**Rnf219 (ORC ubiquitin ligase 1), Rattus norvegicus**

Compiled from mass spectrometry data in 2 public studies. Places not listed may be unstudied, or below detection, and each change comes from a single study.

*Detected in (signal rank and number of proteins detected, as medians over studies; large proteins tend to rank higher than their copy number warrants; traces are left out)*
  heart primordium | #3700 of 7200 (1 study)
  primitive heart tube | #3900 of 7100 (1 study)

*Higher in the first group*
  bile acid diet (1% w/w, 10 days) vs control diet, in colonic epithelial cells isolated from male Wistar Munich rats: 1.5-fold (n=5)